Alg8, Alpha-1,3-glucosyltransferase in Rattus norvegicus

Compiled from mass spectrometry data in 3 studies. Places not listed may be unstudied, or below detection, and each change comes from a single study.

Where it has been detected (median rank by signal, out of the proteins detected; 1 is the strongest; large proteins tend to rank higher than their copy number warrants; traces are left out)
- INS-1E cells — rank 4400 of 10000 (1 study)
- heart primordium — rank 4800 of 7200 (1 study)

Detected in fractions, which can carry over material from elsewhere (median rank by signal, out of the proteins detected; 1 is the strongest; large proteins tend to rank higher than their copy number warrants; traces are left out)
- INS-1E cells, membranes — rank 1900 of 9300 (1 study)

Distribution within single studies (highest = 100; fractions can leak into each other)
- fractions of INS-1E cells: membranes 100, whole 32, nucleus 16

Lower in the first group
- 1 day of differentiation vs undifferentiated myoblasts — membrane-enriched fraction of rat L6 myoblast cell line differentiated into myotubes — 1.3× (n=3)
- 3 days of differentiation vs undifferentiated myoblasts — membrane-enriched fraction of rat L6 myoblast cell line differentiated into myotubes — 1.9× (n=3)
- 7-day myotubes vs undifferentiated myoblasts — membrane-enriched fraction of rat L6 myoblast cell line differentiated into myotubes — 2.3× (n=3)

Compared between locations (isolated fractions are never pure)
- membrane fraction vs total lysate — Rattus norvegicus INS-1E cells — 2.5× higher (n=3)
- nucleus vs total lysate — Rattus norvegicus INS-1E cells — 1.8× lower (n=3)